== Rattus norvegicus 3 beta-hydroxysteroid dehydrogenase type 7 (Hsd3b7) ==

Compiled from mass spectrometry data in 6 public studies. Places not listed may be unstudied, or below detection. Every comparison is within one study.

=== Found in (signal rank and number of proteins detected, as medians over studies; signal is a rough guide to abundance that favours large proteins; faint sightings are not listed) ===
liver	#2800 of 4400 (2 studies, 2500 to 3000)
cultured neuronal cells	#4100 of 6300 (1 study)
INS-1E cells	#6700 of 10000 (1 study)

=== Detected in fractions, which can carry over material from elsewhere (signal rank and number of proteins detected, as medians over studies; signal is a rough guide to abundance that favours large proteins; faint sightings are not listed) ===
liver, microsomes	#1400 of 5400 (1 study)

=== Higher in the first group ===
7-day myotubes vs undifferentiated myoblasts — membrane-enriched fraction of rat L6 myoblast cell line differentiated into myotubes — 1.5x (n=3)

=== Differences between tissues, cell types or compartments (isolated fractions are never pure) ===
membrane fraction vs total lysate — Rattus norvegicus INS-1E cells — 2.2x higher (n=3)